== TG 18:0_18:0_18:0 ==

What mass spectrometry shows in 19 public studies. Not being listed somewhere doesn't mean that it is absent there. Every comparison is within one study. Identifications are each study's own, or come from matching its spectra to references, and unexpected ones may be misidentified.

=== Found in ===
- liver (Mus musculus)  3 studies
- blood plasma (Homo sapiens)  2 studies
- left ventricle (Homo sapiens)  2 studies
- right ventricle (Ovis aries)  2 studies
- bulb (Allium sativum)  1 study
- fruit (Fragaria x ananassa)  1 study
- CD4+ T cells (Homo sapiens)  1 study
- breast milk (Homo sapiens)  1 study
- blood serum (Homo sapiens)  1 study
- 22Rv1 cells (Homo sapiens)  1 study
- bone (Homo sapiens)  1 study
- superior frontal grey matter (Homo sapiens)  1 study
- superior frontal white matter (Homo sapiens)  1 study
- superior parietal grey matter (Homo sapiens)  1 study
- superior parietal white matter (Homo sapiens)  1 study
- leaf (Lactuca sativa)  1 study
- fruit (Malus domestica)  1 study
- brain (Mesocricetus auratus)  1 study
- adrenal gland (Mus musculus)  1 study
- heart (Mus musculus)  1 study
- blood plasma (Mus musculus)  1 study
- brain (Mus musculus)  1 study
- leaf (Ocimum basilicum)  1 study
- fruit (Solanum lycopersicum)  1 study

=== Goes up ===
- hepatocyte-specific Fitm2 knockout vs floxed control — liver of chow-fed mice — 1.6× (n=5)